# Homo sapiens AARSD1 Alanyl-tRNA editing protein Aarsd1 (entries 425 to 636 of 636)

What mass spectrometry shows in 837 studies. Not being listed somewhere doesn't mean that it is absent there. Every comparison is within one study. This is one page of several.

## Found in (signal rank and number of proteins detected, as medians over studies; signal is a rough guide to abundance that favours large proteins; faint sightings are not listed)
* liver metastasis; #3400 of 7000 (1 study)
* HFFF-TERT fibroblasts; #3400 of 6900 (2 studies, 2600 to 4200)
* colorectal adenoma; #3000 of 5200 (2 studies, 2800 to 3100)
* RPTEC/TERT1 cells; #2600 of 4000 (1 study)
* MDA-MB-415 cells; #2600 of 4000 (1 study)
* leukemic stem/progenitor cells; #3600 of 7800 (1 study)
* prostate cancer organoids; #3500 of 7100 (1 study)
* skull bone marrow; #2700 of 4300 (1 study)
* pelvis bone marrow; #3100 of 5500 (1 study)
* N/TERT keratinocytes; #2800 of 4700 (1 study)
* NLF cells; #2500 of 3600 (1 study)
* H4 cells; #3000 of 5100 (1 study)
* adrenal gland; #3500 of 6900 (2 studies, 3300 to 3700)
* kidney tubules; #3000 of 5000 (1 study)
* T cells; #2800 of 4400 (5 studies, 1200 to 3700)
* PL-21 cells; #3200 of 5700 (1 study)
* BT40 cells; #2900 of 4600 (1 study)
* cholangiocytes; #3700 of 7500 (1 study)
* pancreatic stroma; #3100 of 5300 (1 study)
* kidney cortex; #3300 of 6200 (1 study)
* ovarian carcinoma; #2800 of 4400 (1 study)
* intestinal organoid monolayers (Homo sapiens with microbial community); #3400 of 6300 (1 study)
* Ewing sarcoma cells; #3600 of 7300 (1 study)
* metastatic pancreatic ductal adenocarcinoma tumor; #3600 of 7000 (1 study)
* WaGa cells (Homo sapiens with Merkel cell polyomavirus); #2800 of 4200 (1 study)
* microglia; #3600 of 7200 (1 study)
* KM12C cells; #3500 of 6800 (1 study)
* hippocampal graft (Homo sapiens with Mus musculus); #3800 of 7600 (1 study)
* SNU-C5 cells (Homo sapiens with Escherichia coli); #4100 of 9100 (1 study)
* HUVEC-CS cells; #3300 of 5900 (1 study)
* pericytes (Homo sapiens with Severe acute respiratory syndrome coronavirus 2); #3500 of 6500 (1 study)
* right atrium; #3100 of 5200 (1 study)
* breast tumor; #3000 of 4900 (3 studies, 3000 to 3600)
* SNU-C5 cells; #3900 of 8000 (1 study)
* thoracic aorta; #3600 of 6800 (1 study)
* organotypic epidermis; #3600 of 6700 (1 study)
* pancreatic stellate cells; #2900 of 4200 (1 study)
* LM3 cells; #3200 of 5300 (1 study)
* intestinal organoid monolayers; #3500 of 6300 (1 study)
* SU.86.86 cells; #3900 of 7900 (1 study)
* tumor pericytes; #3300 of 5600 (1 study)
* CD4+ T cells; #3900 of 7700 (2 studies, 2600 to 5200)
* anterior lens capsule; #3300 of 5500 (1 study)
* lung tumor; #3400 of 5700 (2 studies, 2800 to 3900)
* THP-1 macrophages (Homo sapiens with Vaccinia virus); #3800 of 7200 (1 study)
* 143B cells; #3000 of 4500 (1 study)
* pericytes (Homo sapiens with Human immunodeficiency virus 1 with Severe acute respiratory syndrome coronavirus 2); #3600 of 6500 (1 study)
* nasal epithelium ALI culture (Homo sapiens with Severe acute respiratory syndrome coronavirus 2); #3000 of 4300 (1 study)
* nasal epithelium ALI culture; #3000 of 4300 (1 study)
* liver sinusoidal endothelial cells; #3800 of 6800 (1 study)
* memory T cells; #3400 of 5500 (1 study)
* SaOS-2 cells; #3400 of 5400 (2 studies, 2300 to 4400)
* intestinal epithelial cell monolayers; #3400 of 5500 (1 study)
* HEK293T cells (Homo sapiens with Severe acute respiratory syndrome coronavirus 2); #3300 of 5200 (1 study)
* lung microvascular endothelial cells; #3100 of 4600 (1 study)
* skin tumor; #3700 of 6500 (1 study)
* Calu-3 cells; #4000 of 7400 (1 study)
* granulosa cells; #3500 of 5700 (1 study)
* bone marrow mesenchymal stromal cells; #3600 of 5800 (1 study)
* head and neck squamous cell carcinoma tumor; #4500 of 9200 (1 study)
* skull; #3300 of 5100 (1 study)
* pericytes; #3800 of 6500 (1 study)
* colorectal tumor; #4700 of 10000 (1 study)
* hepatocytes; #3200 of 4700 (2 studies, 2900 to 3600)
* HPAF-II cells; #3300 of 4900 (1 study)
* A375R cells; #3600 of 5600 (1 study)
* myotubes; #3300 of 4800 (1 study)
* PNT1A cells; #3500 of 5300 (1 study)
* U-87 MG cells; #4300 of 7900 (2 studies, 3400 to 5200)
* PEO1 cells; #3800 of 6300 (1 study)
* ARPE-19 cells; #3900 of 6600 (2 studies, 2900 to 5000)
* ovarian tumor; #4100 of 7300 (3 studies, 3900 to 4200)
* aortic smooth muscle cells; #3500 of 5300 (1 study)
* KM12SM cells; #4000 of 6700 (1 study)
* OV231 cells; #4100 of 7200 (1 study)
* naive T cells; #3600 of 5400 (1 study)
* Capan-2 cells; #3400 of 4900 (1 study)
* jejunal mucosa; #3900 of 6400 (1 study)
* HaCaT cells (Homo sapiens with Human alphaherpesvirus 1); #3700 of 5800 (1 study)
* synovial fibroblasts; #3900 of 6000 (1 study)
* iPSC-derived endothelial cells; #4100 of 6700 (1 study)
* BT-549 cells; #4200 of 7000 (3 studies, 2400 to 4300)
* iPSC-derived microglia; #4100 of 6700 (2 studies, 4100 to 4200)
* THP-1 macrophages; #3800 of 5600 (3 studies, 3600 to 3800)
* CD8+ CAR-T cells; #4000 of 6400 (1 study)
* pluripotent stem cells; #3800 of 5600 (1 study)
* HFFF-TERT fibroblasts (Homo sapiens with human cytomegalovirus); #3900 of 5800 (1 study)
* PANC-1 cells; #4700 of 8200 (2 studies, 4600 to 4900)
* VL-17A cells; #4200 of 6100 (1 study)
* jejunal enterocytes; #4200 of 6200 (1 study)
* pancreatic tumor; #4700 of 7600 (1 study)
* valve interstitial cells; #4800 of 7600 (1 study)
* MCF7 and T47D cells; #5200 of 7400 (1 study)

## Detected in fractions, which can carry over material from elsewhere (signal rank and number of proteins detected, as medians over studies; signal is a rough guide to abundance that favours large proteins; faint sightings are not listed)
* fibroblasts, cytosol; #910 of 6100 (1 study)
* NGP cells, plasma membrane; #870 of 5500 (1 study)
* fibroblasts, cytosol (Homo sapiens with Murine respirovirus); #950 of 5900 (1 study)
* frontal cortex, sarkosyl-insoluble fraction; #580 of 2100 (1 study)
* iPSC-derived motor neurons, synaptosomes; #840 of 3300 (1 study)
* angular gyrus, sarkosyl-insoluble fraction; #1400 of 7500 (1 study)
* HEK293F cells, cytoplasm; #1500 of 5700 (1 study)
* engineered vascular tissue, ECM-enriched extract (guanidine); #2000 of 7800 (1 study)

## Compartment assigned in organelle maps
* cytosol; U2OS cells, Flp-In 293 cells, HEK293 cells, SGBS adipocytes, SGBS preadipocytes, iPSC-CMs, CFBE41o- cells, A549 cells

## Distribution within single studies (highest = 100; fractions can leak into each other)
* haematopoietic and lymphoid cancer cell lines 100, autonomic ganglia cancer cell lines 82, liver cancer cell lines 61, soft tissue cancer cell lines 60, down to biliary tract cancer cell lines 34
* T47D cells 100, SUM149PT cells 90, HCC38 cells 59, CAL-51 cells 55, down to HCC1143 cells 30
* HCC1599 cells 100, MDA-MB-231 cells 84, HCC2157 cells 72, MDA-MB-468 cells 62, down to BT-549 cells 43
* HT-29 cells 100, induced pluripotent stem cells 69, RKO cells 43
* KG-1 cells 100, PLB-985 cells 89, HL-60 cells 87, KG-1a cells 82, down to PL-21 cells 26
* G-361 cells 100, SK-MEL-1 cells 100, A375 cells 88, SH-4 cells 86, down to RPMI-7951 cells 31
* Jurkat cells 100, SK-N-AS cells 79, CAL-33 cells 54, HEK293T cells 49
* HCT116 cells 100, U2OS cells 89, RPE1 cells 75, HEK293T cells 50
* Hep3B cells 100, Huh7 cells 86, HLF cells 72, HuH-1 cells 67, down to HepG2 cells 35
* K562 cells 100, LPS141 cells 82, Jurkat cells 69, NCI-H2030 cells 59, down to MCF7 cells 28
* Panc 10.05 cells 100, SW1990 cells 41, HPAC cells 32, MIA PaCa-2 cells 31, down to PANC-1 cells 6
* LNCaP cells 100, Jurkat cells 84, K562 cells 62, RKO cells 61, down to HepG2 cells 11
* JHOC-5 cells 100, IGROV1 cells 33, ES-2 cells 28, SK-OV-3 cells 25, down to CaOV3 cells 6
* fractions of neural stem cells: cytosol 100, whole 99, nucleus 46
* fractions of HEK293T cells: whole 100, microsomes 68, REEP5-positive ER membrane vesicles 55

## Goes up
* EBV infection (4 days) vs uninfected [primary B cells isolated from human peripheral blood and cultured]: 1.6× (n=3)
* SARS-CoV-2 infection (24 h) vs mock [human Calu-3 cells]: 2× (n=3)
* 25 µM mitragynine (24 h) vs DMSO vehicle [human HT-29 colorectal adenocarcinoma cells]: 1.5× (n=5)
* 9 days of differentiation vs undifferentiated iPSCs [human iPSC-derived NGN2-induced glial-free excitatory neurons (igNeurons) differentiated from iPSCs]: 1.9× (n=3)
* day 7 of neuronal induction vs undifferentiated iPSCs [human iPSC-derived cells carrying doxycycline-inducible NGN2, cultured feeder-free]: 2.4× (n=3)
* day 14 of neuronal induction vs undifferentiated iPSCs [human iPSC-derived cells carrying doxycycline-inducible NGN2, cultured feeder-free]: 2.4× (n=3)
* passage 0 vs day 17 of differentiation [human induced pluripotent stem cells differentiated into keratinocytes in culture]: 1.6× (n=5)
* day 10 of neuronal differentiation vs undifferentiated iPSCs [human KOLF2.1J iPSCs differentiated into neurons in culture]: 1.7× (n=5)
* day 14 of neuronal differentiation vs undifferentiated iPSCs [human KOLF2.1J iPSCs differentiated into neurons in culture]: 1.8× (n=5)
* day 21 of neuronal differentiation vs undifferentiated iPSCs [human KOLF2.1J iPSCs differentiated into neurons in culture]: 1.8× (n=5)
* day 28 of neuronal differentiation vs undifferentiated iPSCs [human KOLF2.1J iPSCs differentiated into neurons in culture]: 1.9× (n=5)
* chronic BRAF-inhibitor resistant vs parental, both DMSO-treated [human K029A melanoma cells]: 1.4× (n=3)
* day 34 vs day 22 of differentiation [kidney organoids differentiated from human induced pluripotent stem cells]: 1.8× (n=3)
* differentiation day 4 (96 h) vs proliferating myoblasts (day -1) [immortalized human KM155C25 skeletal muscle satellite cells]: 1.3× (n=3)
* LNCaP prostate cancer cells vs benign RWPE-1 cells, both in MEM [human LNCaP prostate cancer cells vs human RWPE-1 benign prostate epithelial cells]: 2.1× (n=3)
* lung tumor vs normal tumor-adjacent tissue [lung tissue of non-small cell lung cancer patients]: 1.6× (n=25)
* cisplatin-resistant vs cisplatin-sensitive [human MDA-MB-231 triple-negative breast cancer cells]: 1.6× (n=3)
* IGF1 supplementation vs none, day 7 of differentiation [primary human myotubes differentiated in culture from skeletal muscle myoblasts in serum-free medium]: 1.7× (n=4)
* IGF1 supplementation vs none, day 8 of differentiation [primary human myotubes differentiated in culture from skeletal muscle myoblasts in serum-free medium]: 1.5× (n=4)
* SW620 vs SW480 cells [human SW620 colorectal adenocarcinoma cells vs human SW480 colorectal adenocarcinoma cells]: 1.4× (n=3)
* 32 °C vs 37 °C in CPSF6 knockdown cells [human U-2 OS osteosarcoma cells]: 1.6× (n=4)

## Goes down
* PeS-9 (4 µM, 4 h) vs DMSO vehicle [human 22Rv1 prostate cancer cells]: 1.5× (n=3)
* PeS-9 (4 µM, 48 h) vs DMSO vehicle [human 22Rv1 prostate cancer cells]: quantified only in DMSO 48 h (n=3)
* term vs second trimester gestation [extracellular vesicles isolated from human amniotic fluid]: 3× (n=6)
* 24 h after induction vs uninduced, both DMSO vehicle [chromatin fraction of human BLaER1 cells]: 1.6× (n=3)
* c9+FTLD-TDP vs healthy control [brain tissue from human donors]: 2.9× (n=10)
* paraquat (100 µM, 24 h) vs untreated [primary human brain microvascular endothelial cells]: 2.1× (n=3)
* 100 µM paraquat (24 h) vs untreated [primary human brain microvascular endothelial cells expanded in culture]: 2.4× (n=3)
* STM METTL3 inhibitor vs DMSO [cultured human cells]: 1.6× (n=4)
* 60 days of differentiation vs undifferentiated stem cells [human neocortex-derived neuroepithelial stem cell cultures]: 2.1× (n=3)
* 120 days of differentiation vs undifferentiated stem cells [human neocortex-derived neuroepithelial stem cell cultures]: 1.6× (n=2)
* neoplastic parenchyma vs histologically healthy acinar parenchyma [microdissected parenchymal regions of pancreas from pancreatic ductal adenocarcinoma patients]: 4.2× (n=9)
* STIL vs FOXJ1-negative epithelium [laser-microdissected epithelial cells from human fallopian tube lesions and high-grade serous carcinoma]: 1.7× (n=8)
* p53 signature vs FOXJ1-negative epithelium [laser-microdissected epithelial cells from human fallopian tube lesions and high-grade serous carcinoma]: 1.5× (n=5)
* YRDC knockdown vs control knockdown, both in high threonine medium [human GSC456 glioblastoma stem cells]: 1.3× (n=4)
* hypoxia (1% O2, 1 week) vs normoxia (21% O2) [human HEK293 wild-type cells]: 1.7× (n=3)
* chronic heat stress 39 °C for 4 days vs 37 °C, wild type [human HEK293T cells]: 2× (n=3)
* chronic heat stress 39 °C for 4 days vs 37 °C, Hsp90α knockout [human HEK293T cells]: 1.9× (n=3)
* chronic heat stress 39 °C for 1 day vs 37 °C, Hsp90β knockout [human HEK293T cells]: 1.6× (n=3)
* chronic heat stress 39 °C for 4 days vs 37 °C, Hsp90β knockout [human HEK293T cells]: 2.5× (n=3)
* cPDS vs untreated [human HEK293T cells]: 1.9× (n=5)
* day 7 vs day 0 of differentiation [human imBMEP-A immortalized bone marrow erythroid progenitor cells]: 2.3× (n=8)
* induced hepatocytes vs iPSCs, both control [induced hepatocytes differentiated from human iPSCs in culture vs human induced pluripotent stem cells]: 3.2× (n=5)
* day 17 of differentiation vs day 0 [human induced pluripotent stem cells differentiated into keratinocytes in culture]: 2.6× (n=5)
* day 4 of differentiation vs day 0 iPSCs [human Ff-I01 iPSCs differentiated into hepatocyte-like cells in 2D culture]: 1.6× (n=2)
* day 7 of differentiation vs day 0 iPSCs [human Ff-I01 iPSCs differentiated into hepatocyte-like cells in 2D culture]: 3.1× (n=3)
* day 9 of differentiation vs day 0 iPSCs [human Ff-I01 iPSCs differentiated into hepatocyte-like cells in 2D culture]: 3.3× (n=3)
* day 11 of differentiation vs day 0 iPSCs [human Ff-I01 iPSCs differentiated into hepatocyte-like cells in 2D culture]: 3.7× (n=3); this study has 3 more such comparisons
* apical-out suspension culture vs Matrigel culture, both in differentiation medium for 6 days [human jejunal enteroids derived from adult stem cells]: 3.7× (n=4)
* PMA vs untreated, in SNORD127-inactivated cells [human K562 cells with SNORD127 gene inactivated]: 1.6× (n=3)
* imatinib-resistant ImR vs parental K562, both drug-free [human K562 chronic myeloid leukemia cells and their imatinib-resistant derivative ImR]: 1.3× (n=4)
* M1 polarization (LPS + IFN-gamma) vs M2 polarization (IL-4 + IL-13) [in vitro polarized macrophages derived from blood monocytes of healthy donors]: quantified only in M2 macrophages (n=3)
* acinar cell carcinoma vs normal [formalin-fixed paraffin-embedded pancreas tissue from people]: 2.2× (n=9)
* pancreatic ductal adenocarcinoma vs normal [formalin-fixed paraffin-embedded pancreas tissue from people]: 2.3× (n=9)
* 5 uM brequinar (24 h) vs DMSO [human PaTu-8902 pancreatic cancer cells]: 1.4× (n=3)
* 500 nM brequinar (7 days) vs DMSO [human PaTu-8902 pancreatic cancer cells]: 1.4× (n=3)
* 5 uM brequinar (7 days) vs DMSO [human PaTu-8902 pancreatic cancer cells]: 1.5× (n=3)
* PC3 prostate cancer cells vs benign RWPE-1 cells, both in MEM [human PC3 prostate cancer cells vs human RWPE-1 benign prostate epithelial cells]: 1.7× (n=3)
* retinoic acid (7 days) vs vehicle [human SH-SY5Y neuroblastoma cells]: quantified only in vehicle 7 d (n=3)
* differentiated vs undifferentiated, wild type [human SH-SY5Y neuroblastoma cells]: 1.8× (n=3)
* retinoic acid in 10% FBS for 6 days vs undifferentiated [human SH-SY5Y neuroblastoma cells]: 2× (n=3)
* retinoic acid then retinoic acid plus TPA in 10% FBS for 6 days vs undifferentiated [human SH-SY5Y neuroblastoma cells]: 1.6× (n=3)
* retinoic acid then retinoic acid plus TPA in 3% FBS for 6 days vs undifferentiated [human SH-SY5Y neuroblastoma cells]: 1.6× (n=3)
* 10-fold excess cysteine vs complete medium (24 h) [human SKBR3 cells]: 1.7× (n=3)
* FB23-2 (8 µM, 24 h) vs DMSO [patient-derived SU-DIPGXIII diffuse midline glioma cells]: quantified only in DMSO control (n=3)
* hypospermatogenesis vs obstructive azoospermia with normal spermatogenesis [formalin-fixed paraffin-embedded testis biopsies from men with azoospermia]: 1.5× (n=9)
* Sertoli cell only syndrome vs obstructive azoospermia with normal spermatogenesis [formalin-fixed paraffin-embedded testis biopsies from men with azoospermia]: 1.8× (n=9)
* PMA-differentiated M0 macrophages vs undifferentiated THP-1 monocytes [PMA-differentiated human THP-1 macrophages vs human THP-1 cells]: 2× (n=3)

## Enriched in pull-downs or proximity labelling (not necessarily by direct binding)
* nsp1-BioID2 pull-down vs BioID2-HA control pull-down [streptavidin pull-downs of biotinylated proteins from human HEK293 cells expressing BioID2 fusions]: 3.8× (n=2)
* APEX2-ULK1 vs APEX2 alone, both with non-targeting siRNA [APEX2 proximity-labelling streptavidin pull-downs from human HEK293 Flp-In T-REx cells]: 3.3× (n=3)
* APEX2-ULK1 vs APEX2 alone, both with FIP200 siRNA [APEX2 proximity-labelling streptavidin pull-downs from human HEK293 Flp-In T-REx cells]: 2.9× (n=3)
* CPOX-HA pull-down vs mock [anti-HA pull-downs from human HEK293 cells]: quantified only in CPOX-HA (n=4)
* YAP1 antibody IP in parental cells vs YAP1 antibody IP in YAP1 knockout cells [endogenous immunopurifications from human HEK293A cells]: 4.2× (n=3)
* TwinStrep-AMPK alpha1 pull-down vs vector control pull-down [Strep affinity pull-downs from human HEK293T cells]: 4× (n=3)
* BioID2-LRRK2 pull-down vs BioID2 tag alone [BioID2 streptavidin pull-downs from human HEK293T cells]: 7.5× (n=9)
* APEX2-ULK1 wild type vs APEX2 alone, both tethered to mitochondria [APEX2 proximity-labelling streptavidin pull-downs from human U2OS Flp-In T-REx cells expressing mitochondria-anchored FRB-FIS1]: 4.2× (n=3)

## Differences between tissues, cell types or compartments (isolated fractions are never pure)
* late vs early endosomes, infected without amphotericin B [Homo sapiens A549 cells]: 1.5× higher (n=3)
* nucleus vs cytosol, resting cells [Homo sapiens CD4+ T cells]: 4.1× lower (n=3)
* membrane/organelle fraction vs cytosol, resting cells [Homo sapiens CD4+ T cells]: 2.9× lower (n=3)
* isolated cerebral vessels vs bulk cortical tissue [cortical brain tissue of healthy adult humans]: 8.9× lower (n=4)
* HCT116 vs HCT15 cells, both with BSA vehicle [Homo sapiens]: 1.6× higher (n=6)
* nuclear fraction vs cytoplasmic fraction [Homo sapiens HEK293F cells]: 5.8× lower (n=4)
* microsomes vs cell lysate [human HEK293T cells expressing cleavable epitope-tagged REEP5]: 1.6× lower (n=3)
* HLE cells vs PH5CH hepatocytes [Homo sapiens]: 1.6× higher (n=3)
* HT-29 cells vs iPSCs [Homo sapiens]: 1.4× higher (n=3)
* neurites vs somata, wild-type ZNF804A [Homo sapiens iPSC-derived cortical neurons]: 1.6× higher (n=5)
* KURAMOCHI vs OVSAHO cells [Homo sapiens]: 2× lower (n=6)
* KURAMOCHI vs NIHOVCAR3 cells [Homo sapiens]: 1.6× lower (n=6)
* nucleus vs whole cell input [human neural stem cells]: 1.9× lower (n=4)
* nucleus vs cytosol [human neural stem cells]: 2.2× lower (n=4)
* RKO cells vs iPSCs [Homo sapiens]: 1.6× lower (n=3)

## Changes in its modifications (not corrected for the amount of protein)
* K230 acetylation (Q9BTE6): HDAC3 knockout with catalytically inactive HDAC3 vs wild type [human HAP1 cells]: 1.4× lower (n=3)
* S174 phosphorylation (Q9BTE6): USP7 inhibitor (2 h) vs untreated [human retinal pigment epithelial cells]: 2.2× higher (n=3)
* S174 phosphorylation (Q9BTE6): USP7 inhibitor (4 h) vs untreated [human retinal pigment epithelial cells]: 2.2× higher (n=2)